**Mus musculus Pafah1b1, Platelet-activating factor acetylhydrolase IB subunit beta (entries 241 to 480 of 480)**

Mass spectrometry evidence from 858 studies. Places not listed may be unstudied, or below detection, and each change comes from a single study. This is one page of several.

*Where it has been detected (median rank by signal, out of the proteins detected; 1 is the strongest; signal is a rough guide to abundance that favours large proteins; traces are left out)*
• Hepa 1-6 cells; no. 1200 of 6100 (2 studies, 1100 to 1400)
• RAW264.7 cells; no. 1100 of 5100 (4 studies, 700 to 1600)
• cortical GFP-negative cells; no. 1100 of 4700 (1 study)
• skin; no. 820 of 2600 (4 studies, 670 to 910)
• aorta; no. 850 of 2800 (6 studies, 520 to 1300)
• submandibular gland; no. 1000 of 3900 (1 study)
• brain endothelial cells; no. 1100 of 4300 (5 studies, 370 to 1300)
• sublingual gland; no. 1000 of 3900 (1 study)
• kidney medullary cells; no. 1100 of 4200 (1 study)
• cecum; no. 1100 of 4200 (1 study)
• colon; no. 940 of 3300 (12 studies, middle half 840 to 1000)
• Paneth cells; no. 1100 of 4600 (1 study)
• pancreatic epithelial cells; no. 1200 of 5400 (1 study)
• ileum; no. 1000 of 3800 (2 studies, 740 to 1300)
• pancreas; no. 1200 of 4800 (4 studies, 510 to 1500)
• mIMCD-3 cells; no. 1200 of 5100 (2 studies, 1000 to 1400)
• embryonic stem cells; no. 1200 of 4900 (26 studies, middle half 960 to 1300)
• B cells; no. 1300 of 6000 (3 studies, 710 to 1300)
• glomerulus; no. 1100 of 4200 (5 studies, 880 to 2800)
• brown adipose tissue; no. 1200 of 4600 (9 studies, middle half 960 to 1500)
• inhibitory forebrain neurons; no. 1000 of 3800 (1 study)
• soleus muscle; no. 1100 of 4200 (7 studies, 580 to 1500)
• distal colon; no. 1300 of 6000 (1 study)
• splenic CD4+ T cells; no. 700 of 1700 (1 study)
• bone marrow-derived dendritic cells; no. 930 of 2900 (2 studies, 760 to 1100)
• intestinal organoids; no. 1200 of 4600 (3 studies, 910 to 1800)
• blood plasma; no. 870 of 2400 (1 study)
• Hoxb8-derived neutrophils; no. 1100 of 3900 (1 study)
• intestinal epithelial cells; no. 1600 of 7300 (1 study)
• kidney abscess (Mus musculus with Staphylococcus aureus); no. 840 of 2100 (1 study)
• lymph node fibroblastic reticular cells; no. 970 of 2800 (1 study)
• skeletal muscle fibers; no. 750 of 1700 (2 studies, 740 to 760)
• NSC-34 cells; no. 1500 of 6300 (1 study)
• granulosa cells; no. 1100 of 3200 (1 study)
• bone marrow stromal cells; no. 530 of 800 (1 study)
• MIN6 cells; no. 1400 of 5600 (2 studies, 530 to 2300)
• cornea; no. 640 of 1100 (1 study)
• proximal colon; no. 1500 of 5900 (1 study)
• kidney (Mus musculus with Mouse kidney parvovirus); no. 870 of 2100 (1 study)
• synovial fluid; no. 840 of 2000 (1 study)
• CT26 cells; no. 880 of 2100 (1 study)
• middle cerebral artery; no. 630 of 1100 (1 study)
• hippocampal CA pyramidal cell layer; no. 1200 of 3800 (1 study)
• Pfa1 cells; no. 1300 of 4100 (1 study)
• EpH4 cells; no. 830 of 1800 (1 study)
• small mesenteric artery; no. 640 of 1100 (1 study)
• marginal zone B cells; no. 1400 of 4900 (1 study)
• Hoxb8 progenitor cells; no. 1400 of 4800 (1 study)
• splenic marginal zone B cells; no. 1400 of 4900 (1 study)
• aortic root; no. 980 of 2400 (1 study)
• superior mesenteric artery; no. 990 of 2400 (1 study)
• liver; no. 1400 of 4900 (81 studies, middle half 1200 to 1700)
• colon (Mus musculus with Citrobacter rodentium); no. 1400 of 4700 (1 study)
• Pfa1 embryonic fibroblasts; no. 890 of 1900 (1 study)
• J774A.1 cells; no. 1600 of 5900 (1 study)
• gonadal white adipose tissue; no. 670 of 1000 (1 study)
• kidney cortex; no. 860 of 1700 (2 studies, 750 to 980)
• BMA3.1A7 cells; no. 1600 of 5500 (1 study)
• C2C12 myotubes; no. 1300 of 3700 (4 studies, 530 to 2100)
• bone marrow-derived dendritic cells (Mus musculus with Murine coronavirus); no. 1100 of 2600 (1 study)
• C2C12 myoblasts; no. 870 of 1700 (1 study)
• induced regulatory T cells; no. 1300 of 3800 (1 study)
• heart infarct border zone; no. 1200 of 2900 (1 study)
• TtT/GF cells; no. 960 of 2000 (1 study)
• tibialis anterior muscle; no. 980 of 2000 (3 studies, 680 to 1100)
• immortalized bone marrow-derived macrophages; no. 1500 of 4400 (5 studies, 620 to 1700)
• dentate gyrus granule cell layer; no. 1400 of 3700 (1 study)
• prostate; no. 1200 of 3100 (2 studies, 970 to 1500)
• cone photoreceptors; no. 750 of 1100 (1 study)
• pulmonary artery smooth muscle cells; no. 1100 of 2200 (1 study)
• 3T3-L1 adipocytes; no. 1200 of 3000 (1 study)
• colon epithelial cells; no. 1700 of 5800 (4 studies, 740 to 2000)
• monocytic MDSCs; no. 990 of 1900 (1 study)
• hematopoietic stem cells; no. 1600 of 4900 (2 studies, 760 to 2500)
• back skin; no. 1400 of 3600 (1 study)
• triceps brachii muscle; no. 1000 of 2000 (1 study)
• colonic mucus; no. 920 of 1500 (1 study)
• dorsal root ganglion macrophages; no. 1000 of 1900 (1 study)
• dentate gyrus; no. 1500 of 3800 (2 studies, 1100 to 1900)
• circle of Willis; no. 1500 of 4000 (1 study)
• aortic arch; no. 1100 of 1900 (2 studies)
• LSK hematopoietic stem and progenitor cells; no. 970 of 1500 (1 study)
• muscle-tendon junction; no. 1500 of 3400 (1 study)
• cerebrospinal fluid; no. 1200 of 2000 (2 studies, 940 to 1400)
• Y1 cells; no. 1500 of 3400 (1 study)
• forepaw; no. 1600 of 3500 (1 study)
• hippocampal slice culture; no. 1100 of 1800 (1 study)
• RIL-175 cells; no. 1200 of 1900 (1 study)
• flexor digitorum brevis muscle; no. 1100 of 1700 (1 study)
• sperm; no. 1700 of 4200 (3 studies, 1700 to 1800)
• CGR8 cells; no. 2100 of 6000 (1 study)
• liver-recruited macrophages; no. 1800 of 4600 (1 study)
• KPK cells; no. 1700 of 3700 (1 study)
• primary hepatocytes; no. 2000 of 4900 (2 studies, 1600 to 2400)
• cecal contents (microbial community with Mus musculus); no. 1200 of 1800 (1 study)
• Hoxb8-FL cells; no. 1500 of 2600 (1 study)
• fetal liver HSPCs; no. 2000 of 3800 (1 study)
• gastric epithelial cells; no. 2200 of 4400 (1 study)
• KP-1 cells; no. 2100 of 3600 (1 study)

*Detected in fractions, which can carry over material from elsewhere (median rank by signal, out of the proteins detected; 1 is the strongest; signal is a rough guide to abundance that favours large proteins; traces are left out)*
• TKE2 cells, extracellular vesicles; no. 79 of 1200 (1 study)
• cerebral cortex, synaptoneurosomes; no. 260 of 8600 (1 study)
• MIN6 cells, culture medium; no. 92 of 1100 (1 study)
• testis, 80S ribosomes; no. 150 of 1400 (1 study)
• cortical neuron neurites, neurites; no. 270 of 4500 (1 study)
• hippocampus, cytosol; no. 390 of 7800 (1 study)
• pancreatic cancer cell lines, culture medium; no. 110 of 650 (1 study)
• embryonic fibroblasts, cytoplasm; no. 210 of 2000 (1 study)
• cerebral cortex, cytosol; no. 440 of 8200 (1 study)
• cortical neurons, axons; no. 170 of 1100 (1 study)
• cortical cultures, culture medium (Mus musculus with Human alphaherpesvirus 1); no. 260 of 2600 (1 study)
• brain microvessels, microvascular fragments; no. 530 of 9100 (1 study)
• blood plasma, extracellular vesicles; no. 220 of 1500 (1 study)
• SCLC cells, extracellular vesicles; no. 270 of 2300 (1 study)
• cortical cultures, culture medium; no. 300 of 2500 (1 study)
• hepatic stellate cells, cytosol; no. 340 of 3100 (1 study)
• cerebral cortex, synaptosomes; no. 500 of 6400 (2 studies, 460 to 530)
• small intestine, extracellular vesicles; no. 190 of 900 (1 study)
• heart left ventricle, soluble fraction; no. 400 of 3800 (1 study)
• cortical neuron soma, soma; no. 490 of 5800 (1 study)
• inferior colliculus, synaptosome-enriched P2 fraction; no. 460 of 4700 (1 study)
• bone marrow neutrophils, neutrophil extracellular traps; no. 470 of 4600 (1 study)
• synaptosomes; no. 380 of 3000 (1 study)
• small intestinal epithelial cells, cytosol; no. 500 of 4900 (1 study)
• cerebellar neurons, axons; no. 240 of 1100 (1 study)
• MH-S cells, extracellular vesicles; no. 470 of 4300 (1 study)
• brain endothelial cells, culture medium; no. 360 of 2000 (1 study)
• frontal cortex, synaptosomes; no. 440 of 3000 (1 study)
• spinal cord, insoluble fraction; no. 500 of 3800 (1 study)
• gonadal white adipocytes, culture medium; no. 670 of 6900 (1 study)
• bone marrow, cytoplasm; no. 690 of 7300 (1 study)
• striatum synaptosomes, synaptosomes; no. 410 of 2500 (1 study)
• primary myoblasts, cytoplasm; no. 510 of 3800 (1 study)
• gastrocnemius muscle, soluble fraction; no. 550 of 4300 (1 study)
• brain, synaptoneurosomes; no. 550 of 4300 (1 study)
• hippocampus, synaptosomes; no. 600 of 4900 (4 studies, 460 to 710)
• brain, extracellular vesicles; no. 390 of 2100 (1 study)
• cancer-associated fibroblasts, culture medium; no. 500 of 3400 (1 study)
• small intestinal epithelial cells, membranes; no. 690 of 6400 (1 study)
• bone marrow neutrophils, neutrophil extracellular traps (Mus musculus with SFTS virus); no. 560 of 4200 (1 study)
• pancreas, soluble fraction; no. 560 of 4000 (1 study)
• pancreatic cancer cells, culture medium; no. 470 of 2800 (1 study)
• hepatic stellate cells, membranes; no. 550 of 3900 (1 study)
• C2C12 cells, cytoplasm; no. 760 of 6900 (1 study)
• heart, membranes; no. 650 of 4900 (1 study)
• bone marrow-derived macrophages, culture medium; no. 320 of 1200 (1 study)
• dermal microvascular endothelial cells, extracellular vesicles; no. 570 of 3300 (1 study)
• astrocytes, culture medium; no. 580 of 3400 (1 study)
• skeletal muscle, cytosol; no. 390 of 1500 (1 study)
• brain and spinal cord, myelin; no. 680 of 4400 (1 study)
• lung, nuclear extract; no. 920 of 7400 (1 study)
• brain, mitochondria; no. 560 of 2700 (2 studies, 500 to 620)
• mesothelial cells, cytosol; no. 760 of 4200 (1 study)
• brain, membranes; no. 760 of 4100 (2 studies, 720 to 790)
• hippocampus, FACS-sorted mossy fiber synaptosomes; no. 580 of 2400 (1 study)
• brain, synaptosomes; no. 510 of 1800 (1 study)
• heart, decellularized extracellular matrix; no. 620 of 2600 (1 study)
• striatum, synaptosomes; no. 1100 of 7800 (1 study)
• T-cell blasts, exosomes; no. 710 of 3500 (1 study)
• liver, cytoplasm; no. 1000 of 6600 (1 study)
• liver, mitochondria; no. 660 of 2700 (1 study)
• cortical neurons, membranes; no. 590 of 2100 (1 study)
• embryonic stem cells, cytosol; no. 750 of 3300 (1 study)
• T-cell blasts, T-cell immunological synaptosomes; no. 780 of 3300 (1 study)
• E0771 LM2 cells, plasma membrane; no. 780 of 3300 (1 study)
• 9091 pancreatic cancer cells, culture medium; no. 710 of 2700 (1 study)
• C2C12 cells, nucleus; no. 1000 of 5800 (1 study)
• early differentiated embryonic stem cells, chromatin; no. 880 of 4200 (1 study)
• brain endothelial cells, extracellular vesicles; no. 970 of 4900 (1 study)
• striatum, synaptic membranes; no. 720 of 2700 (2 studies, 610 to 830)
• liver, post-nuclear supernatant; no. 870 of 3800 (1 study)
• stem cells, chromatin; no. 960 of 4600 (1 study)
• retina, membranes; no. 930 of 4200 (1 study)
• tail tendon, soluble fraction; no. 720 of 2600 (1 study)
• hippocampus, P2 membrane fraction; no. 780 of 2900 (1 study)
• iKras PDAC cells, OOPS organic phase; no. 800 of 2800 (1 study)
• brain, synaptic vesicles; no. 850 of 3100 (1 study)
• retina outer nuclear layer, outer nuclear layer; no. 880 of 3200 (1 study)
• embryonic fibroblasts, membranes; no. 960 of 3700 (1 study)
• embryonic stem cells, chromatin; no. 1400 of 7900 (1 study)
• GT1-7 cells, mitochondria; no. 950 of 3400 (1 study)
• epiblast stem cells, chromatin; no. 1000 of 4000 (1 study)
• kidney, nuclear extract; no. 1700 of 7200 (1 study)
• mesothelial cells, membranes; no. 1700 of 6000 (1 study)
• bone marrow, membranes; no. 2000 of 8500 (1 study)
• embryonic stem cells, nucleus; no. 1900 of 6700 (1 study)

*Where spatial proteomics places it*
• cytoplasm; liver

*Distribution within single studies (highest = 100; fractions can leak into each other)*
• brain 100, kidney 50, liver 38
• thymus 100, spleen 51, lung 40, kidney 8
• 4-cell embryo 100, morula 92, MII oocytes 91, 8-cell embryo 90, down to blastocyst 47
• cultured microglia 100, microglia 46, BV-2 cells 44
• brain 100, kidney 42, liver 38
• brain 100, heart 78, skeletal muscle 77, kidney 55, down to liver 31
• dorsal spinal cord 100, sciatic nerve 75, paw skin 34, dorsal root ganglion 29
• fractions of neural stem cells: cytosol 100, whole 54, nucleus 31

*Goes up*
• ZNG1 mutant vs wild type, both with Beng50 [cultured mouse cells with mutant ZNG1 vs cultured mouse cells with wild-type ZNG1]: 1.7× (n=4)
• 72 h of epiblast-like cell induction vs untreated [mouse embryonic stem cells (E14TG2a) differentiated towards epiblast-like cells]: 1.6× (n=4)
• epiblast-like cells (48 h differentiation) vs naive embryonic stem cells, both wild type [epiblast-like cells differentiated for 48 h from mouse J1 embryonic stem cells vs naive mouse J1 embryonic stem cells cultured in 2i/LIF]: 1.5× (n=3)
• 96 h vs 0 h [mouse embryonic stem cell-derived gastruloids]: 1.5× (n=3)
• 120 h vs 0 h [mouse embryonic stem cell-derived gastruloids]: 1.7× (n=3)
• Bud23 knockout (Mck-Cre) vs Cre-negative littermate control [hearts of 26-day-old Bud23 fl/fl mice]: 1.6× (n=3)
• heterozygous Chchd10 mutant knock-in vs wild type [heart tissue of mice]: 1.3× (n=4)
• old (19-21 months) vs young adult (3-4 months) [liver of mice]: 2.4× (n=5)
• Ndufs4 knockout vs non-targeting control [allograft tumors of mouse melanoma cells grown in C57BL/6 mice]: 1.4× (n=4)
• E17 vs E15.5 [polysome fraction from neocortex of CD-1 mice]: 2.1× (n=3)
• 24 h 2D culture of primary hepatocytes vs whole liver [primary hepatocytes isolated from liver of adult male C57BL/6NTac mice and 2D-cultured vs liver of adult male C57BL/6NTac mice]: quantified only in Cultured 24 h (n=8)

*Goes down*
• blastocyst vs full-grown oocyte [blastocysts from C57BL/6J female x PWK/PhJ male mice, cultured in vitro from 8-cell embryos vs full-grown oocytes of C57BL/6J female mice]: 4× (n=2)
• wild-type C. rodentium-attached cells (6 dpi) vs uninfected [EpCAM+ colonic epithelial cells sorted from distal colon of C57BL/6 mice]: 1.7× (n=3)
• CRM12 C. rodentium-attached cells (6 dpi) vs uninfected [EpCAM+ colonic epithelial cells sorted from distal colon of C57BL/6 mice]: 1.8× (n=3)
• CYLD-deficient vs wild-type, day 3 of reprogramming [mouse embryonic fibroblasts and early iPSC colonies during reprogramming with Yamanaka factors]: 2× (n=3)
• CYLD-deficient vs wild-type, day 4 of reprogramming [mouse embryonic fibroblasts and early iPSC colonies during reprogramming with Yamanaka factors]: 2.3× (n=3)
• valinomycin vs vehicle [mouse NIH-3T3 fibroblasts]: 10× (n=3)
• valinomycin with oleic acid vs valinomycin alone [mouse NIH-3T3 fibroblasts]: 1.7× (n=3)

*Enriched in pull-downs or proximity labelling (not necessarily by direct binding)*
• anti-Menin pull-down vs control IgG pull-down [cerebral cortex of E18.5 mouse embryos]: quantified only in Menin IP (n=2)
• anti-GR pull-down vs IgG pull-down, in wild-type cells [anti-GR ChIP pull-downs from mouse embryonic fibroblasts]: quantified only in wild-type GR (n=3)
• anti-LIS1 pull-down vs beads only, wild-type cells, nuclear fraction [nuclear extract of mouse embryonic stem cells]: quantified only in WT nuc LIS1 IP (n=2)
• hydroxylamine-treated vs no-hydroxylamine control, untreated cells [acyl-biotin exchange pull-downs from immortalized mouse bone marrow-derived macrophages]: 10× (n=3)
• hydroxylamine-treated vs no-hydroxylamine control, LPS-stimulated cells [acyl-biotin exchange pull-downs from immortalized mouse bone marrow-derived macrophages]: 6.4× (n=3)
• inceptor antibody IP vs isotype control IP [anti-inceptor immunoprecipitates from testis of adult wild-type mice vs anti-IgG isotype control immunoprecipitates from testis of adult wild-type mice]: 10× (n=6)

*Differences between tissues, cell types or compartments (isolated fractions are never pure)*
• MoVes vs large EVs [extracellular vesicles from mouse 4T1 breast cancer cells]: 1.8× lower (n=3)
• brain capillary fraction vs whole brain lysate [Mus musculus]: 4.7× lower (n=4)
• isolated brain endothelial cells vs full brain tissue [Mus musculus]: 2.6× lower (n=4)
• GFP-positive interneurons vs GFP-negative cells, both from sham mice [Mus musculus]: 2.3× higher (n=6)
• dorsal spinal cord vs dorsal root ganglia [Mus musculus]: 3.5× higher (n=6)
• heart vs skeletal muscle [Mus musculus]: 1.5× higher (n=4)
• kidney vs brain [Mus musculus]: 2× lower (n=2)
• kidney vs brain [Mus musculus]: 2.4× lower (n=2)
• liver vs kidney [Mus musculus]: 1.4× lower (n=4)
• liver vs brain [Mus musculus]: 2.6× lower (n=2)
• liver vs brain [Mus musculus]: 2.7× lower (n=2)
• lung vs kidney [Mus musculus]: 4.1× higher (n=3)
• lung vs liver, ZT7 [Mus musculus nuclear extract]: 2.2× higher (n=3)
• nucleus vs whole cell input [mouse neural stem cells]: 1.7× lower (n=4)
• nucleus vs cytosol [mouse neural stem cells]: 3.3× lower (n=4)
• sorted mast cells vs total peritoneal exudate cells [Mus musculus]: 1.7× higher (n=6)
• pDC vs cDC1 [Mus musculus]: 1.7× higher (n=4)
• tendon vs central muscle [soleus muscle of mice, dissected into parts]: 3.1× lower (n=4)
• tendon vs muscle-tendon junction [soleus muscle of mice, dissected into parts]: 3.1× lower (n=4)
• thymus vs spleen [Mus musculus]: 1.7× higher (n=3)

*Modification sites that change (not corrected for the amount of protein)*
• S109 phosphorylation (P63005): TrkC D240A;D242A knock-in vs wild type [cortex of 4-6 week-old mice]: 1.5× lower (n=4)
• Y28 phosphotyrosine (P63005): Fgfr2 lacking exon 18 vs full-length Fgfr2 [mouse NMuMG mammary epithelial cells stably expressing the indicated construct]: 1.8× higher (n=3)